Title: pan-1 (Actin cytoskeleton-regulatory complex protein pan-1), Neurospora crassa

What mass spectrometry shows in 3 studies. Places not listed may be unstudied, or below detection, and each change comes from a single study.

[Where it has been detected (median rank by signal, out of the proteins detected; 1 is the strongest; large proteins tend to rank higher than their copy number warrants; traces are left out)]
mycelium; #480 of 3600 (1 study)
cultured cells; #980 of 3200 (2 studies, 910 to 1100)
conidia; #1900 of 3600 (1 study)